## I79_003354 (DNA helicase) in Cricetulus griseus

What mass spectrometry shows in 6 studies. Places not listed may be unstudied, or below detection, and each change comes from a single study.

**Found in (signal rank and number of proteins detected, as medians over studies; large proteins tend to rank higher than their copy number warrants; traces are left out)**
CHO-K1GS cells | rank 240 of 4700 (1 study)
CHO-K1 cells | rank 240 of 3700 (4 studies, 190 to 500)
CHO cells | rank 590 of 1100 (1 study)

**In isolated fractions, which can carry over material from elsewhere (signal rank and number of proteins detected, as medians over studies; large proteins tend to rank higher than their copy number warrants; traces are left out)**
CHO cells, subcellular fractions pooled | rank 720 of 4600 (1 study)

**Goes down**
non-antibody-producing CHO-K1GS cells grown in shake-flask culture | stationary phase (168 h) vs exponential growth phase (96 h) | 1.6× (n=4)